**WASHC5 – WASH complex subunit 5, Cavia porcellus [H0V9Y7]**

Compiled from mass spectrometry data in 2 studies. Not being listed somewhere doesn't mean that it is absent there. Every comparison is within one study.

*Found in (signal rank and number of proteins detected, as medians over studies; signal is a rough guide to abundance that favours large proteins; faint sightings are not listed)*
• choroid — #1000 of 6700 (1 study)
• sclera — #2100 of 6100 (1 study)
• retina — #3600 of 6600 (1 study)

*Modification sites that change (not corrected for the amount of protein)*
• Y405 phosphorylation (XP_023419819.1): left ventricle free wall of guinea pig hearts | aortic constriction plus isoproterenol heart failure vs sham control | 1.5× higher (n=4)